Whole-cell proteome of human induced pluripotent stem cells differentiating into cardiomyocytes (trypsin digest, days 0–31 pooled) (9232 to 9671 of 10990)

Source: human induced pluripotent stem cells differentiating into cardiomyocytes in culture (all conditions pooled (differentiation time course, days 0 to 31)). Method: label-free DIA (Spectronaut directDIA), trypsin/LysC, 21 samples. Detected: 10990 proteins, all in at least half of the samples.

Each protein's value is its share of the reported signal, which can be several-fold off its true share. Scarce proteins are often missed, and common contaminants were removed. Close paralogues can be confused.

rank	gene	amount (ppm)	found_in
9232	CEP89	2.4	21/21
9233	PLAUR	2.4	21/21
9234	BLZF1	2.4	21/21
9235	KLHL15	2.4	19/21
9236	BCDIN3D	2.4	21/21
9237	TCTN1	2.4	21/21
9238	GDPGP1	2.4	21/21
9239	CRTC3	2.4	21/21
9240	ZNF563	2.4	21/21
9241	NDNF	2.4	20/21
9242	SEMA4G	2.4	21/21
9243	CEP83	2.4	21/21
9244	ZNF660	2.4	21/21
9245	ZFAT	2.4	21/21
9246	ITPRID2	2.4	21/21
9247	NNAT	2.4	18/21
9248	ZNF785	2.4	21/21
9249	ZNF408	2.4	21/21
9250	SOX3	2.4	17/21
9251	INA	2.4	21/21
9252	NSMAF	2.4	21/21
9253	DLK1	2.4	14/21
9254	TMEM141	2.4	21/21
9255	ZNF302	2.3	21/21
9256	NEFM	2.3	21/21
9257	CACNA1H	2.3	21/21
9258	SEMA3A	2.3	21/21
9259	ZNF134	2.3	21/21
9260	TRIM68	2.3	21/21
9261	DOK4	2.3	16/21
9262	B3GALT5	2.3	21/21
9263	IMPDH2	2.3	18/21
9264	LMBRD2	2.3	21/21
9265	CEP290	2.3	21/21
9266	ZNF697	2.3	21/21
9267	PERP	2.3	17/21
9268	FAT3	2.3	21/21
9269	JAM2	2.3	20/21
9270	RSPO3	2.3	15/21
9271	ZFP3	2.3	21/21
9272	ZDHHC12	2.3	21/21
9273	CKAP2L	2.3	20/21
9274	ZNF639	2.3	21/21
9275	EPB41L4B	2.3	21/21
9276	PLCXD3	2.3	15/21
9277	FAM161A	2.3	21/21
9278	PRKCE	2.3	21/21
9279	FBXO5	2.3	20/21
9280	TBC1D2B	2.3	21/21
9281	NEK6	2.3	21/21
9282	RCBTB2	2.3	20/21
9283	TRIP12	2.3	21/21
9284	TTC39C	2.3	19/21
9285	USP40	2.3	21/21
9286	LRRC3	2.3	19/21
9287	TSPAN5	2.3	21/21
9288	SOX11	2.3	19/21
9289	ZNF500	2.3	19/21
9290	TGFB1I1	2.3	21/21
9291	KIAA1586	2.3	21/21
9292	RPGR	2.3	21/21
9293	MAP2K5	2.3	21/21
9294	DPH7	2.3	19/21
9295	ZNF704	2.3	19/21
9296	CD36	2.3	12/21
9297	ZNF710	2.3	18/21
9298	TET2	2.3	21/21
9299	LIPT1	2.3	21/21
9300	TRADD	2.3	20/21
9301	SPRING1	2.3	21/21
9302	CEP164	2.3	21/21
9303	SPRY2	2.3	21/21
9304	SYNE4	2.3	21/21
9305	ATXN7L2	2.3	21/21
9306	RLIM	2.3	21/21
9307	SFR1	2.3	21/21
9308	NAAA	2.3	21/21
9309	GRM4	2.3	18/21
9310	GMPR	2.3	19/21
9311	IFT43	2.3	21/21
9312	SHFL	2.3	20/21
9313	SYDE1	2.3	21/21
9314	ZSCAN5A	2.3	21/21
9315	HPN	2.3	21/21
9316	PDE7A	2.3	21/21
9317	FAM111A	2.3	21/21
9318	ADAM15	2.3	21/21
9319	TRAM2	2.3	21/21
9320	TTC39B	2.3	21/21
9321	RNF216	2.3	21/21
9322	ARMCX5	2.3	21/21
9323	CEP85L	2.3	21/21
9324	RGS3	2.3	21/21
9325	IL13RA1	2.3	21/21
9326	C1QL3	2.3	21/21
9327	PANK3	2.3	21/21
9328	PDGFB	2.3	20/21
9329	XYLT1	2.3	21/21
9330	ZNF124	2.3	20/21
9331	ZNF141	2.3	21/21
9332	ZNF558	2.3	21/21
9333	DEF8	2.3	21/21
9334	ABHD17C	2.2	20/21
9335	CREB3L4	2.2	21/21
9336	MDM1	2.2	21/21
9337	MAGEL2	2.2	21/21
9338	RNF187	2.2	19/21
9339	CD109	2.2	21/21
9340	NKIRAS1	2.2	21/21
9341	FAM53C	2.2	21/21
9342	ZNF587	2.2	21/21
9343	LCORL	2.2	21/21
9344	PRDM16	2.2	21/21
9345	MREG	2.2	19/21
9346	EXO1	2.2	19/21
9347	ERN1	2.2	21/21
9348	TFEB	2.2	21/21
9349	TUBG2	2.2	19/21
9350	ZNF345	2.2	20/21
9351	RASSF2	2.2	19/21
9352	RAD54L	2.2	18/21
9353	MSL3B	2.2	19/21
9354	LSM11	2.2	21/21
9355	SLC19A2	2.2	21/21
9356	CBX6	2.2	21/21
9357	TNFAIP8L1	2.2	20/21
9358	IRAK4	2.2	20/21
9359	MPHOSPH9	2.2	21/21
9360	SEMA4F	2.2	21/21
9361	SOBP	2.2	18/21
9362	ZNF728	2.2	16/21
9363	TNFRSF1A	2.2	21/21
9364	PDE4D	2.2	20/21
9365	MACC1	2.2	21/21
9366	GPRIN1	2.2	16/21
9367	CALCR	2.2	13/21
9368	TMEM167B	2.2	21/21
9369	OAF	2.2	18/21
9370	DYNLT3	2.2	21/21
9371	ALPK2	2.2	13/21
9372	NMNAT3	2.2	21/21
9373	HMCN1	2.2	20/21
9374	PPP1R26	2.2	21/21
9375	NR0B1	2.2	13/21
9376	CNNM1	2.2	18/21
9377	SHCBP1	2.2	21/21
9378	TMEM163	2.2	13/21
9379	CHRD	2.2	18/21
9380	C3	2.2	18/21
9381	ZSCAN22	2.2	21/21
9382	LRFN3	2.2	21/21
9383	FSBP	2.2	21/21
9384	CCNQ	2.2	21/21
9385	PLAGL2	2.2	21/21
9386	RNF150	2.2	21/21
9387	TMEM208	2.2	21/21
9388	USP35	2.2	21/21
9389	TMTC1	2.2	20/21
9390	SLITRK4	2.2	20/21
9391	NUDT18	2.2	21/21
9392	SMIM10L1	2.2	21/21
9393	NHS	2.2	16/21
9394	C8orf58	2.2	21/21
9395	ERRFI1	2.2	20/21
9396	TIGD5	2.2	21/21
9397	ZMAT3	2.2	21/21
9398	C11orf52	2.2	21/21
9399	BCOR	2.2	21/21
9400	LCA5	2.2	21/21
9401	AXIN1	2.2	21/21
9402	ADAM28	2.2	15/21
9403	SH3BP2	2.2	21/21
9404	HOMER2	2.2	21/21
9405	FRMD4B	2.2	21/21
9406	RAB11FIP2	2.2	21/21
9407	ZCCHC14	2.2	19/21
9408	ZNF12	2.2	21/21
9409	CAPRIN2	2.2	21/21
9410	ZFP1	2.2	21/21
9411	ATP23	2.2	21/21
9412	ZFHX3	2.2	21/21
9413	PARP14	2.2	21/21
9414	CACNB3	2.2	21/21
9415	SEMA5B	2.1	19/21
9416	ADCY8	2.1	16/21
9417	KIAA0513	2.1	21/21
9418	CARD11	2.1	14/21
9419	TCN2	2.1	19/21
9420	PLEKHG5	2.1	21/21
9421	PCSK9	2.1	20/21
9422	ZNF624	2.1	20/21
9423	MKNK2	2.1	20/21
9424	SSH2	2.1	21/21
9425	GAS1	2.1	21/21
9426	SLF1	2.1	19/21
9427	ZNF480	2.1	20/21
9428	FUT4	2.1	21/21
9429	CCSAP	2.1	21/21
9430	RASSF3	2.1	21/21
9431	PLLP	2.1	19/21
9432	ZNF578	2.1	15/21
9433	PPP1R14C	2.1	18/21
9434	ANKRD63	2.1	15/21
9435	LIPE	2.1	21/21
9436	SPATA13	2.1	18/21
9437	ZNF317	2.1	21/21
9438	ZDHHC15	2.1	21/21
9439	CPE	2.1	21/21
9440	MGAT5	2.1	21/21
9441	MRAS	2.1	20/21
9442	SGMS1	2.1	21/21
9443	MTMR8	2.1	21/21
9444	NFIA	2.1	21/21
9445	OTUD1	2.1	21/21
9446	NAP1L5	2.1	21/21
9447	ELAC1	2.1	19/21
9448	CIROP	2.1	14/21
9449	SEMA3G	2.1	17/21
9450	SPATA6	2.1	17/21
9451	CREB3L2	2.1	21/21
9452	FZD4	2.1	19/21
9453	IMMP1L	2.1	21/21
9454	AGGF1	2.1	21/21
9455	GLS2	2.1	17/21
9456	VAV3	2.1	21/21
9457	ZNF888	2.1	21/21
9458	ABCG2	2.1	19/21
9459	MLLT3	2.1	21/21
9460	DPP8	2.1	21/21
9461	ARHGAP27	2.1	21/21
9462	EEF1AKMT1	2.1	21/21
9463	VASH2	2.1	16/21
9464	LRRTM1	2.1	15/21
9465	CLSTN2	2.1	16/21
9466	ZNF682	2.1	21/21
9467	FREM1	2.1	19/21
9468	ZNF780A	2.1	20/21
9469	ZNF805	2.1	21/21
9470	MCF2L2	2.1	21/21
9471	AMIGO3	2.1	21/21
9472	STK17B	2.1	21/21
9473	MAP3K3	2.1	21/21
9474	ASAP2	2.1	21/21
9475	ATG12	2.1	21/21
9476	LMO3	2.1	19/21
9477	KLHL24	2.1	21/21
9478	MIDN	2.1	21/21
9479	MAPKBP1	2.1	21/21
9480	USP19	2.1	20/21
9481	MTHFD2L	2.1	21/21
9482	LRP5	2.1	21/21
9483	ENST00000674623_1	2.1	21/21
9484	P2RY1	2.1	21/21
9485	PRMT2	2.1	21/21
9486	KCTD9	2.1	21/21
9487	B4GALT2	2.1	21/21
9488	TNKS2	2.1	21/21
9489	SYN2	2.1	17/21
9490	TSPAN2	2.1	18/21
9491	ENST00000424692_4	2.1	16/21
9492	SMARCA1	2.1	21/21
9493	TUSC1	2	18/21
9494	HEMK1	2	21/21
9495	DNALI1	2	21/21
9496	CASTOR1	2	21/21
9497	ENST00000664306_X	2	19/21
9498	KIF26A	2	15/21
9499	GALNT6	2	21/21
9500	ZNF746	2	21/21
9501	ARHGAP24	2	16/21
9502	CDC42EP5	2	18/21
9503	ATP8A2	2	20/21
9504	ZNF829	2	21/21
9505	THBS3	2	21/21
9506	NFATC3	2	21/21
9507	SEC14L1	2	20/21
9508	CHST4	2	18/21
9509	ACSS1	2	16/21
9510	SPATA2	2	21/21
9511	RILPL2	2	21/21
9512	ZEB1	2	18/21
9513	ACHE	2	21/21
9514	BHLHE40	2	18/21
9515	ST6GALNAC4	2	21/21
9516	XYLB	2	20/21
9517	JOSD1	2	21/21
9518	PWWP3B	2	13/21
9519	ZNF618	2	21/21
9520	S1PR3	2	21/21
9521	CRACR2B	2	21/21
9522	MOSPD3	2	21/21
9523	GPR108	2	20/21
9524	SYNDIG1	2	21/21
9525	CTSK	2	19/21
9526	PCDHB11	2	21/21
9527	DLG2	2	21/21
9528	UVRAG	2	21/21
9529	BTBD7	2	20/21
9530	USP51	2	21/21
9531	WDR72	2	20/21
9532	JAZF1	2	21/21
9533	OCC1	2	20/21
9534	ASTN2	2	18/21
9535	SANBR	2	19/21
9536	ENST00000605173_19	2	19/21
9537	BBS1	2	21/21
9538	MMP17	2	16/21
9539	LOXL4	2	13/21
9540	BEND7	2	21/21
9541	ASIC1	2	21/21
9542	APBA1	2	20/21
9543	ALKBH3	2	21/21
9544	ZNF501	2	20/21
9545	BMPR2	2	21/21
9546	SMIM13	2	21/21
9547	KLHL9	2	21/21
9548	IKZF5	2	21/21
9549	MAPK13	2	21/21
9550	SLC35F5	2	21/21
9551	GPR176	2	17/21
9552	ZNF32	2	21/21
9553	MAP3K11	2	21/21
9554	TTC3	2	21/21
9555	IPP	2	21/21
9556	SLC41A1	2	21/21
9557	POLK	2	21/21
9558	DZIP1L	2	21/21
9559	ABHD2	2	21/21
9560	HELB	2	21/21
9561	PHLDA2	2	15/21
9562	PTX3	2	17/21
9563	SDHAF1	2	21/21
9564	NKX3-1	2	15/21
9565	CEP63	2	21/21
9566	PARP12	2	21/21
9567	CCNC	2	20/21
9568	TRPV4	2	20/21
9569	RNLS	2	21/21
9570	CCDC14	2	20/21
9571	CD40	2	16/21
9572	PARD6A	2	15/21
9573	POLR3GL	2	17/21
9574	TMEM250	2	19/21
9575	C2orf76	2	21/21
9576	EP400P1	1.9	21/21
9577	ZNF319	1.9	21/21
9578	ZFHX2	1.9	21/21
9579	RANBP17	1.9	21/21
9580	ZNF823	1.9	20/21
9581	MACROD2	1.9	21/21
9582	LPIN3	1.9	21/21
9583	MICB	1.9	20/21
9584	LOXL1	1.9	18/21
9585	F10	1.9	15/21
9586	IFI35	1.9	16/21
9587	ZNF513	1.9	21/21
9588	PDGFRL	1.9	21/21
9589	LCMT2	1.9	21/21
9590	RAB40C	1.9	21/21
9591	SNRNP35	1.9	21/21
9592	GAB2	1.9	21/21
9593	MSTRG.28952.1_6	1.9	21/21
9594	NEGR1	1.9	20/21
9595	HPS4	1.9	19/21
9596	SCRN3	1.9	21/21
9597	MCTP2	1.9	21/21
9598	HPSE	1.9	18/21
9599	ANGPTL3	1.9	19/21
9600	ZNHIT1	1.9	21/21
9601	MYL10	1.9	21/21
9602	WDR47	1.9	21/21
9603	MIIP	1.9	21/21
9604	ORAI3	1.9	21/21
9605	ZNF529	1.9	21/21
9606	DSEL	1.9	21/21
9607	GPX3	1.9	21/21
9608	AMIGO2	1.9	16/21
9609	VWA2	1.9	20/21
9610	SOX8	1.9	17/21
9611	FITM1	1.9	12/21
9612	TRIM47	1.9	19/21
9613	HMX1	1.9	18/21
9614	PCDHA4	1.9	20/21
9615	SLF2	1.9	21/21
9616	AGFG2	1.9	21/21
9617	LMLN	1.9	21/21
9618	RAPGEFL1	1.9	21/21
9619	SREBF1	1.9	21/21
9620	CEBPZOS	1.9	20/21
9621	LRRTM3	1.9	19/21
9622	ABTB3	1.9	15/21
9623	SVEP1	1.9	12/21
9624	EOLA1/EOLA2	1.9	21/21
9625	ZNF776	1.9	21/21
9626	PGAP3	1.9	21/21
9627	CELSR3	1.9	20/21
9628	GGACT	1.9	21/21
9629	DOP1B	1.9	21/21
9630	ZFTA	1.9	21/21
9631	FAXC	1.9	12/21
9632	REC8	1.9	20/21
9633	DGCR6L	1.9	21/21
9634	ARL4A	1.9	19/21
9635	BBC3	1.9	21/21
9636	B3GALNT1	1.9	21/21
9637	MAST3	1.9	21/21
9638	DCUN1D4	1.9	21/21
9639	PER1	1.9	21/21
9640	HEXD	1.9	20/21
9641	PAQR7	1.9	21/21
9642	TYW3	1.9	21/21
9643	TTLL5	1.9	21/21
9644	FBXL2	1.9	21/21
9645	RAD51B	1.9	21/21
9646	GNA14	1.9	13/21
9647	KLHL26	1.9	21/21
9648	STK16	1.9	21/21
9649	APEX2	1.9	21/21
9650	ANKRD39	1.9	21/21
9651	MLLT6	1.9	21/21
9652	GID4	1.9	21/21
9653	CLIC6	1.9	21/21
9654	BTRC	1.9	21/21
9655	PABPC5	1.9	21/21
9656	GREM1	1.9	18/21
9657	BCL2	1.9	21/21
9658	GAD1	1.9	13/21
9659	SOCS6	1.8	21/21
9660	SAMD3	1.8	13/21
9661	Q59FN2	1.8	15/21
9662	REEP1	1.8	18/21
9663	COQ2	1.8	21/21
9664	FANCM	1.8	20/21
9665	OTUD5	1.8	21/21
9666	FBXL7	1.8	21/21
9667	A4GALT	1.8	18/21
9668	ZNF44	1.8	16/21
9669	RILP	1.8	21/21
9670	NELL2	1.8	21/21
9671	PLAU	1.8	20/21